Title: Arginine--tRNA ligase (argS), Streptomyces coelicolor

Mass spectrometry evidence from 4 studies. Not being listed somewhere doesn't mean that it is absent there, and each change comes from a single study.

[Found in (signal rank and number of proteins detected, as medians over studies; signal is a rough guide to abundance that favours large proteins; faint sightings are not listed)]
- cultured cells | rank 410 of 1900 (4 studies, 300 to 640)

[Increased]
- Streptomyces coelicolor colonies grown on SFM agar; strain 2H1I vs wild type: 2.1x (n=3)
- Streptomyces coelicolor colonies grown on SFM agar; strain 9H1A vs wild type: 2.5x (n=3)